Caenorhabditis elegans xdh-1 xanthine dehydrogenase

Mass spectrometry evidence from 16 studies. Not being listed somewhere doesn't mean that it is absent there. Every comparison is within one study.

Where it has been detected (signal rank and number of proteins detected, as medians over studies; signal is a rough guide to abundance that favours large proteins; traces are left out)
* adult worm — #370 of 2100 (1 study)
* whole animal — #820 of 4700 (4 studies, 590 to 880)
* whole body — #680 of 1200 (3 studies, 670 to 1700)
* gonad — #1100 of 2500 (1 study)
* whole organism — #1500 of 4500 (5 studies, 950 to 1800)
* L4 larva — #1100 of 1700 (1 study)
* intestine — #1400 of 2100 (1 study)

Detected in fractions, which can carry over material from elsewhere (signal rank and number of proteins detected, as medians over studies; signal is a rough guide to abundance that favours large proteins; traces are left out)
* whole animal, insoluble fraction — #780 of 3900 (1 study)

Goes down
* single whole adult Caenorhabditis elegans worms; adult day 10 vs adult day 1: quantified only in Day 1 (n=10)
* single whole adult Caenorhabditis elegans worms; adult day 5 vs adult day 1: 1.7x (n=11)
* single whole adult Caenorhabditis elegans worms; adult day 10 vs adult day 5: quantified only in Day 5 (n=10)
* insoluble protein aggregates from Caenorhabditis elegans; day 6 vs day 0, wild type: 8.9x (n=3)
* whole 4-day-old adult Caenorhabditis elegans EG1285 unc-47p::GFP GABAergic reporter worms; 200 µg/mL silica nanoparticles vs water mock control: 2.2x (n=6)